## Proteome of the mouse J774A.1 macrophage cell line (1 to 349 of 5939)

J774A.1 is a macrophage-like cell line derived from a reticulum cell sarcoma arising in a BALB/c mouse, and it is widely used to study phagocytosis and inflammatory signalling. Whole-cell lysates of cultured cells were analysed by label-free data-independent acquisition mass spectrometry.

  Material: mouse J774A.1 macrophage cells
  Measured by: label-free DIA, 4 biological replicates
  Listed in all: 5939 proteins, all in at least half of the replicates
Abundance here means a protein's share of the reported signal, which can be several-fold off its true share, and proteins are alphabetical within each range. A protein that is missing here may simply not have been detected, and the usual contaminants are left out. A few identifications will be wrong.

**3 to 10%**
symbol	accession	description
H3-5/H3c1/H3c2/…	P02301	Histone H3.3C
H4c1	P62806	Histone H4

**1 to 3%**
gene name	protein id	protein
Actb	P60710	Actin, cytoplasmic 1
Eef1a1/Eef1a2	P10126	Elongation factor 1-alpha 1
Gapdh	P16858	Glyceraldehyde-3-phosphate dehydrogenase
H2bc14/H2bc1/H2bc3/…	P10854	Histone H2B type 1-M
Hspa8	P63017	Heat shock cognate 71 kDa protein
Vim	P20152	Vimentin

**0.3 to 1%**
gene	accession	protein name
Aldoa	P05064	Fructose-bisphosphate aldolase A
Atp5f1a	Q03265	ATP synthase F(1) complex subunit alpha, mitochondrial
Atp5f1b	P56480	ATP synthase F(1) complex catalytic subunit beta, mitochondrial
Calr	P14211	Calreticulin
Ctsd	P18242	Cathepsin D
Ctsz	Q9WUU7	Cathepsin Z
Eef2	P58252	Elongation factor 2
Eno1	P17182	Alpha-enolase
H1-5	P43276	Histone H1.5
H2az1/H2az2	P0C0S6	Histone H2A.Z
Hnrnpa2b1	O88569	Heterogeneous nuclear ribonucleoproteins A2/B1
Hnrnpu	Q8VEK3	Heterogeneous nuclear ribonucleoprotein U
Hsp90ab1	P11499	Heat shock protein HSP 90-beta
Hsp90b1	P08113	Endoplasmin
Hspa2/Hspa8	P17156	Heat shock-related 70 kDa protein 2
Hspa5	P20029	Endoplasmic reticulum chaperone BiP
Hspd1	P63038	60 kDa heat shock protein, mitochondrial
Lcp1	Q61233	Plastin-2
Ncl	P09405	Nucleolin
Npm1	Q61937	Nucleophosmin
Pcna	P17918	Proliferating cell nuclear antigen
Pdia3	P27773	Protein disulfide-isomerase A3
Pfn1	P62962	Profilin-1
Pkm	P52480	Pyruvate kinase PKM
Ppia	P17742	Peptidyl-prolyl cis-trans isomerase A
Prdx1	P35700	Peroxiredoxin-1
Rpl14	Q9CR57	Large ribosomal subunit protein eL14
Rps25	P62852	Small ribosomal subunit protein eS25
Rps28	P62858	Small ribosomal subunit protein eS28
Rps4x	P62702	Small ribosomal subunit protein eS4
Tuba4a/Tuba1c	P68368	Tubulin alpha-4A chain
Tubb4b/Tubb5/Tubb2a/…	P68372	Tubulin beta-4B chain

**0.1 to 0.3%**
gene	protein id	protein name
Aco2	Q99KI0	Aconitate hydratase, mitochondrial
Actr3	Q99JY9	Actin-related protein 3
Anxa5	P48036	Annexin A5
Basp1	Q91XV3	Brain acid soluble protein 1
Cap1	P40124	Adenylyl cyclase-associated protein 1
Capg	P24452	Macrophage-capping protein
Cd68	P31996	Macrosialin
Cdc42	P60766	Cell division control protein 42 homolog
Cfl1	P18760	Cofilin-1
Ckb	Q04447	Creatine kinase B-type
Clic1	Q9Z1Q5	Chloride intracellular channel protein 1
Cltc	Q68FD5	Clathrin heavy chain 1
Coro1a	O89053	Coronin-1A
Cotl1	Q9CQI6	Coactosin-like protein
Ctsa	P16675	Lysosomal protective protein
Ctsb	P10605	Cathepsin B
Ddx5	Q61656	Probable ATP-dependent RNA helicase DDX5
Eef1g	Q9D8N0	Elongation factor 1-gamma
Eif4a1	P60843	Eukaryotic initiation factor 4A-I
Eif4a2/Eif4a1	P10630	Eukaryotic initiation factor 4A-II
Eif5a	P63242	Eukaryotic translation initiation factor 5A-1
Fbll1	Q80WS3	RNA 2'-O-methyltransferase FBLL1
Fkbp1a	P26883	Peptidyl-prolyl cis-trans isomerase FKBP1A
Got2	P05202	Aspartate aminotransferase, mitochondrial
H1-2	P15864	Histone H1.2
H2ax	P27661	Histone H2AX
Hmgb2	P30681	High mobility group protein B2
Hnrnpa1	P49312	Heterogeneous nuclear ribonucleoprotein A1
Hnrnpa3	Q8BG05	Heterogeneous nuclear ribonucleoprotein A3
Hnrnpab	Q99020	Heterogeneous nuclear ribonucleoprotein A/B
Hnrnpc	Q9Z204	Heterogeneous nuclear ribonucleoproteins C1/C2
Hnrnpf	Q9Z2X1	Heterogeneous nuclear ribonucleoprotein F
Hnrnpk	P61979	Heterogeneous nuclear ribonucleoprotein K
Hnrnpl	Q8R081	Heterogeneous nuclear ribonucleoprotein L
Hnrnpm	Q9D0E1	Heterogeneous nuclear ribonucleoprotein M
Hspa9	P38647	Stress-70 protein, mitochondrial
Hspe1	Q64433	10 kDa heat shock protein, mitochondrial
Hyou1	Q9JKR6	Hypoxia up-regulated protein 1
Ifitm3	Q9CQW9	Interferon-induced transmembrane protein 3
Ldha	P06151	L-lactate dehydrogenase A chain
Lgals1	P16045	Galectin-1
Lmna	P48678	Prelamin-A/C
Lmnb1	P14733	Lamin-B1
Lyz2	P08905	Lysozyme C-2
Mdh2	P08249	Malate dehydrogenase, mitochondrial
Mif	P34884	Macrophage migration inhibitory factor
Msn	P26041	Moesin
P4hb	P09103	Protein disulfide-isomerase
Pa2g4	P50580	Proliferation-associated protein 2G4
Pcbp1	P60335	Poly(rC)-binding protein 1
Pdia6	Q922R8	Protein disulfide-isomerase A6
Pgam1	Q9DBJ1	Phosphoglycerate mutase 1
Pgam2/Pgam1	O70250	Phosphoglycerate mutase 2
Pgk1	P09411	Phosphoglycerate kinase 1
Pgk2/Pgk1	P09041	Phosphoglycerate kinase 2
Phb1	P67778	Prohibitin 1
Phb2	O35129	Prohibitin-2
Prpf19	Q99KP6	Pre-mRNA-processing factor 19
Ptbp1	P17225	Polypyrimidine tract-binding protein 1
Ptma	P26350	Prothymosin alpha
Rab33b	O35963	Ras-related protein Rab-33B
Rab7a	P51150	Ras-related protein Rab-7a
Rac3/Rac1/Rac2	P60764	Ras-related C3 botulinum toxin substrate 3
Rack1	P68040	Small ribosomal subunit protein RACK1
Ran	P62827	GTP-binding nuclear protein Ran
Rap1a/Rap1b	P62835	Ras-related protein Rap-1A
Rhoc/Rhoa	Q62159	Rho-related GTP-binding protein RhoC
Rpl10a	P53026	Large ribosomal subunit protein uL1
Rpl11	Q9CXW4	Large ribosomal subunit protein uL5
Rpl12	P35979	Large ribosomal subunit protein uL11
Rpl13	P47963	Large ribosomal subunit protein eL13
Rpl15	Q9CZM2	Large ribosomal subunit protein eL15
Rpl17	Q9CPR4	Large ribosomal subunit protein uL22
Rpl18	P35980	Large ribosomal subunit protein eL18
Rpl18a	P62717	Large ribosomal subunit protein eL20
Rpl19	P84099	Large ribosomal subunit protein eL19
Rpl21	O09167	Large ribosomal subunit protein eL21
Rpl22	P67984	Large ribosomal subunit protein eL22
Rpl23	P62830	Large ribosomal subunit protein uL14
Rpl26	P61255	Large ribosomal subunit protein uL24
Rpl27	P61358	Large ribosomal subunit protein eL27
Rpl27a	P14115	Large ribosomal subunit protein uL15
Rpl28	P41105	Large ribosomal subunit protein eL28
Rpl3	P27659	Large ribosomal subunit protein uL3
Rpl30	P62889	Large ribosomal subunit protein eL30
Rpl31	P62900	Large ribosomal subunit protein eL31
Rpl35a	O55142	Large ribosomal subunit protein eL33
Rpl38	Q9JJI8	Large ribosomal subunit protein eL38
Rpl4	Q9D8E6	Large ribosomal subunit protein uL4
Rpl5	P47962	Large ribosomal subunit protein uL18
Rpl6	P47911	Large ribosomal subunit protein eL6
Rpl7	P14148	Large ribosomal subunit protein uL30
Rpl7a	P12970	Large ribosomal subunit protein eL8
Rpl8	P62918	Large ribosomal subunit protein uL2
Rpl9	P51410	Large ribosomal subunit protein uL6
Rps11	P62281	Small ribosomal subunit protein uS17
Rps13	P62301	Small ribosomal subunit protein uS15
Rps14	P62264	Small ribosomal subunit protein uS11
Rps15a	P62245	Small ribosomal subunit protein uS8
Rps16	P14131	Small ribosomal subunit protein uS9
Rps18	P62270	Small ribosomal subunit protein uS13
Rps19	Q9CZX8	Small ribosomal subunit protein eS19
Rps2	P25444	Small ribosomal subunit protein uS5
Rps23	P62267	Small ribosomal subunit protein uS12
Rps26	P62855	Small ribosomal subunit protein eS26
Rps27a/Uba52	P62983	Ubiquitin-ribosomal protein eS31 fusion protein
Rps29	P62274	Small ribosomal subunit protein uS14
Rps3	P62908	Small ribosomal subunit protein uS3
Rps3a	P97351	Small ribosomal subunit protein eS1
Rps5	P97461	Small ribosomal subunit protein uS7
Rps6	P62754	Small ribosomal subunit protein eS6
Rps7	P62082	Small ribosomal subunit protein eS7
Rps8	P62242	Small ribosomal subunit protein eS8
Rps9	Q6ZWN5	Small ribosomal subunit protein uS4
Rpsa	P14206	Small ribosomal subunit protein uS2
Serbp1	Q9CY58	SERPINE1 mRNA-binding protein 1
Shmt2	Q9CZN7	Serine hydroxymethyltransferase, mitochondrial
Slc25a4/Slc25a5	P48962	ADP/ATP translocase 1
Slc25a5	P51881	ADP/ATP translocase 2
Slc3a2	P10852	Amino acid transporter heavy chain SLC3A2
Srsf1	Q6PDM2	Serine/arginine-rich splicing factor 1
Srsf3	P84104	Serine/arginine-rich splicing factor 3
Taldo1	Q93092	Transaldolase
Tkt	P40142	Transketolase
Tpi1	P17751	Triosephosphate isomerase
Trap1	Q9CQN1	Heat shock protein 75 kDa, mitochondrial
Tuba1c	P68373	Tubulin alpha-1C chain
Tubb1/Tubb4b/Tubb5/…	A2AQ07	Tubulin beta-1 chain
Tubb5	P99024	Tubulin beta-5 chain
U2af1	Q9D883	Splicing factor U2AF 35 kDa subunit
Vdac2	Q60930	Non-selective voltage-gated ion channel VDAC2

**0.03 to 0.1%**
gene	protein id	name
Abhd12	Q99LR1	Lysophosphatidylserine lipase ABHD12
Actr2	P61161	Actin-related protein 2
Ahcy	P50247	Adenosylhomocysteinase
Ahsa1	Q8BK64	Activator of 90 kDa heat shock protein ATPase homolog 1
Ak2	Q9WTP6	Adenylate kinase 2, mitochondrial
Akr1b1	P45376	Aldo-keto reductase family 1 member B1
Akr1b7/Akr1b8	P21300	Aldo-keto reductase family 1 member B7
Akr1b8	P45377	Aldose reductase-related protein 2
Aldh2	P47738	Aldehyde dehydrogenase, mitochondrial
Anxa2	P07356	Annexin A2
Aprt	P08030	Adenine phosphoribosyltransferase
Arhgdia	Q99PT1	Rho GDP-dissociation inhibitor 1
Arpc1b	Q9WV32	Actin-related protein 2/3 complex subunit 1B
Arpc2	Q9CVB6	Actin-related protein 2/3 complex subunit 2
Arpc3	Q9JM76	Actin-related protein 2/3 complex subunit 3
Arpc4	P59999	Actin-related protein 2/3 complex subunit 4
Arpc5	Q9CPW4	Actin-related protein 2/3 complex subunit 5
Atic	Q9CWJ9	Bifunctional purine biosynthesis protein ATIC
Atp1a1	Q8VDN2	Sodium/potassium-transporting ATPase subunit alpha-1
Atp4a/Atp1a3/Atp1a1	Q64436	Potassium-transporting ATPase alpha chain 1
Atp5f1c	Q91VR2	ATP synthase F(1) complex subunit gamma, mitochondrial
Atp5me	Q06185	ATP synthase F(0) complex subunit e, mitochondrial
Atp5mg	Q9CPQ8	ATP synthase F(0) complex subunit g, mitochondrial
Atp6v1b2	P62814	V-type proton ATPase subunit B, brain isoform
C1qb	P14106	Complement C1q subcomponent subunit B
Canx	P35564	Calnexin
Capza2	P47754	F-actin-capping protein subunit alpha-2
Capzb	P47757	F-actin-capping protein subunit beta
Cat	P24270	Catalase
Cct2	P80314	T-complex protein 1 subunit beta
Cct3	P80318	T-complex protein 1 subunit gamma
Cct4	P80315	T-complex protein 1 subunit delta
Cct5	P80316	T-complex protein 1 subunit epsilon
Cct6a	P80317	T-complex protein 1 subunit zeta
Cct8	P42932	T-complex protein 1 subunit theta
Cd44	P15379	CD44 antigen
Cox4i1	P19783	Cytochrome c oxidase subunit 4 isoform 1, mitochondrial
Cox6c	Q9CPQ1	Cytochrome c oxidase subunit 6C
Crip1	P63254	Cysteine-rich protein 1
Cs	Q9CZU6	Citrate synthase, mitochondrial
Ctsc	P97821	Dipeptidyl peptidase 1
Ctss	O70370	Cathepsin S
Dab2	P98078	Disabled homolog 2
Ddost	O54734	Dolichyl-diphosphooligosaccharide--protein glycosyltransferase 48 kDa subunit
Ddx21	Q9JIK5	Nucleolar RNA helicase 2
Ddx39a/Ddx39b	Q8VDW0	ATP-dependent RNA helicase DDX39A
Ddx39b	Q9Z1N5	Spliceosome RNA helicase Ddx39b
Dhx9	O70133	ATP-dependent RNA helicase A
Dld	O08749	Dihydrolipoyl dehydrogenase, mitochondrial
Dlst	Q9D2G2	Dihydrolipoyllysine-residue succinyltransferase component of 2-oxoglutarate dehydrogenase complex, mitochondrial
Dpysl2	O08553	Dihydropyrimidinase-related protein 2
Eef1b	O70251	Elongation factor 1-beta
Eef1d	P57776	Elongation factor 1-delta
Eif2s1	Q6ZWX6	Eukaryotic translation initiation factor 2 subunit 1
Eif4a3	Q91VC3	Eukaryotic initiation factor 4A-III
Eif4b	Q8BGD9	Eukaryotic translation initiation factor 4B
Eif6	O55135	Eukaryotic translation initiation factor 6
Elavl1	P70372	ELAV-like protein 1
Erp29	P57759	Endoplasmic reticulum resident protein 29
Etfa	Q99LC5	Electron transfer flavoprotein subunit alpha, mitochondrial
Fau	P62862	Ubiquitin-like FUBI-ribosomal protein eS30 fusion protein
Fbl	P35550	rRNA 2'-O-methyltransferase fibrillarin
Fkbp4	P30416	Peptidyl-prolyl cis-trans isomerase FKBP4
G3bp1	P97855	Ras GTPase-activating protein-binding protein 1
G6pdx	Q00612	Glucose-6-phosphate 1-dehydrogenase X
Ganab	Q8BHN3	Neutral alpha-glucosidase AB
Gemin5	Q8BX17	Gem-associated protein 5
Glud1	P26443	Glutamate dehydrogenase 1, mitochondrial
Gnai1/Gnai2/Gnai3	B2RSH2	Guanine nucleotide-binding protein G(i) subunit alpha-1
Gnb2	P62880	Guanine nucleotide-binding protein G(I)/G(S)/G(T) subunit beta-2
Gpi	P06745	Glucose-6-phosphate isomerase
H1-0	P10922	Histone H1.0
H1-1	P43275	Histone H1.1
H1-4	P43274	Histone H1.4
H2ac21	Q64522	Histone H2A type 2-B
H2ac4/H2ac6/H2ac7/…	C0HKE1	Histone H2A type 1-B
Hint1	P70349	Adenosine 5'-monophosphoramidase HINT1
Hmgb1	P63158	High mobility group protein B1
Hmgcl	P38060	Hydroxymethylglutaryl-CoA lyase, mitochondrial
Hnrnpd	Q60668	Heterogeneous nuclear ribonucleoprotein D0
Hsd17b12	O70503	Very-long-chain 3-oxoacyl-CoA reductase
Hsp90aa1	P07901	Heat shock protein HSP 90-alpha
Iap	P03975	IgE-binding protein
Idh3a	Q9D6R2	Isocitrate dehydrogenase [NAD] subunit alpha, mitochondrial
Immt	Q8CAQ8	MICOS complex subunit Mic60
Impdh2	P24547	Inosine-5'-monophosphate dehydrogenase 2
Isyna1	Q9JHU9	Inositol-3-phosphate synthase 1
Khsrp	Q3U0V1	Far upstream element-binding protein 2
Lbr	Q3U9G9	Delta(14)-sterol reductase LBR
Lgals3	P16110	Galectin-3
Lrrc59	Q922Q8	Leucine-rich repeat-containing protein 59
Lsp1	P19973	Lymphocyte-specific protein 1
M6pr	P24668	Cation-dependent mannose-6-phosphate receptor
Mcm5	P49718	DNA replication licensing factor MCM5
Msr1	P30204	Macrophage scavenger receptor types I and II
Mtco2	P00405	Cytochrome c oxidase subunit 2
Mybbp1a	Q7TPV4	Myb-binding protein 1A
Myh9	Q8VDD5	Myosin-9
Myl12b	Q3THE2	Myosin regulatory light chain 12B
Ndufa4	Q62425	Cytochrome c oxidase subunit NDUFA4
Nono	Q99K48	Non-POU domain-containing octamer-binding protein
Nudc	O35685	Nuclear migration protein nudC
Oat	P29758	Ornithine aminotransferase, mitochondrial
Pabpc1	P29341	Polyadenylate-binding protein 1
Pcbp2	Q61990	Poly(rC)-binding protein 2
Pcbp3/Pcbp1/Pcbp2	P57722	Poly(rC)-binding protein 3
Pdia4	P08003	Protein disulfide-isomerase A4
Pgd	Q9DCD0	6-phosphogluconate dehydrogenase, decarboxylating
Plec	Q9QXS1	Plectin
Ppib	P24369	Peptidyl-prolyl cis-trans isomerase B
Ppp2r1a	Q76MZ3	Serine/threonine-protein phosphatase 2A 65 kDa regulatory subunit A alpha isoform
Prkcsh	O08795	Glucosidase 2 subunit beta
Psat1	Q99K85	Phosphoserine aminotransferase
Psma1	Q9R1P4	Proteasome subunit alpha type-1
Psma4	Q9R1P0	Proteasome subunit alpha type-4
Ptbp2	Q91Z31	Polypyrimidine tract-binding protein 2
Ptges3	Q9R0Q7	Prostaglandin E synthase 3
Rab11b/Rab11a	P46638	Ras-related protein Rab-11B
Rab5c	P35278	Ras-related protein Rab-5C
Rac2	Q05144	Ras-related C3 botulinum toxin substrate 2
Raly	Q64012	RNA-binding protein Raly
Rbbp4/Rbbp7	Q60972	Histone-binding protein RBBP4
Rbm3	O89086	RNA-binding protein 3
Rbmxl1/Rbmx	Q91VM5	RNA binding motif protein, X-linked-like-1
Rnh1	Q91VI7	Ribonuclease inhibitor
Rpl10	Q6ZWV3	Large ribosomal subunit protein uL16
Rpl13a	P19253	Large ribosomal subunit protein uL13
Rpl23a	P62751	Large ribosomal subunit protein uL23
Rpl24	Q8BP67	Large ribosomal subunit protein eL24
Rpl29	P47915	Large ribosomal subunit protein eL29
Rpl32	P62911	Large ribosomal subunit protein eL32
Rpl34	Q9D1R9	Large ribosomal subunit protein eL34
Rpl35	Q6ZWV7	Large ribosomal subunit protein uL29
Rpl36	P47964	Large ribosomal subunit protein eL36
Rpl37a	P61514	Large ribosomal subunit protein eL43
Rpl39	P62892	Large ribosomal subunit protein eL39
Rplp0	P14869	Large ribosomal subunit protein uL10
Rplp2	P99027	Large ribosomal subunit protein P2
Rpn1	Q91YQ5	Dolichyl-diphosphooligosaccharide--protein glycosyltransferase subunit 1
Rps10	P63325	Small ribosomal subunit protein eS10
Rps12	P63323	Small ribosomal subunit protein eS12
Rps17	P63276	Small ribosomal subunit protein eS17
Rps20	P60867	Small ribosomal subunit protein uS10
Rps21	Q9CQR2	Small ribosomal subunit protein eS21
Rps27	Q6ZWU9	Small ribosomal subunit protein eS27
Rrbp1	Q99PL5	Ribosome-binding protein 1
Sap18	O55128	Histone deacetylase complex subunit SAP18
Sdha	Q8K2B3	Succinate dehydrogenase [ubiquinone] flavoprotein subunit, mitochondrial
Sec61b	Q9CQS8	Protein transport protein Sec61 subunit beta
Set	Q9EQU5	Protein SET
Sfpq	Q8VIJ6	Splicing factor, proline- and glutamine-rich
Snrpd1	P62315	Small nuclear ribonucleoprotein Sm D1
Snrpd3	P62320	Small nuclear ribonucleoprotein Sm D3
Snu13	Q9D0T1	NHP2-like protein 1
Snx2	Q9CWK8	Sorting nexin-2
Sod2	P09671	Superoxide dismutase [Mn], mitochondrial
Spcs2	Q9CYN2	Signal peptidase complex subunit 2
Srsf6	Q3TWW8	Serine/arginine-rich splicing factor 6
Srsf7	Q8BL97	Serine/arginine-rich splicing factor 7
Ssb	P32067	Lupus La protein homolog
Stmn1	P54227	Stathmin
Stmn2	P55821	Stathmin-2
Syncrip	Q7TMK9	Heterogeneous nuclear ribonucleoprotein Q
Tagln2	Q9WVA4	Transgelin-2
Tardbp	Q921F2	TAR DNA-binding protein 43
Tcp1	P11983	T-complex protein 1 subunit alpha
Tecr	Q9CY27	Very-long-chain enoyl-CoA reductase
Tfrc	Q62351	Transferrin receptor protein 1
Tpm3	P21107	Tropomyosin alpha-3 chain
Tpt1	P63028	Translationally-controlled tumor protein
Trim28	Q62318	Transcription intermediary factor 1-beta
Uqcrc1	Q9CZ13	Cytochrome b-c1 complex subunit 1, mitochondrial
Vcp	Q01853	Transitional endoplasmic reticulum ATPase
Vdac3	Q60931	Non-selective voltage-gated ion channel VDAC3
Ywhab	Q9CQV8	14-3-3 protein beta/alpha
Ywhae	P62259	14-3-3 protein epsilon
Ywhag	P61982	14-3-3 protein gamma
Ywhaz	P63101	14-3-3 protein zeta/delta

Besides histones, chaperones and glycolytic enzymes, the top includes leukocyte proteins such as plastin-2 and coronin-1A as well as the lysosomal cathepsins D and Z. The cells come from BALB/c mice, so they differ in genetic background from C57BL/6 macrophages.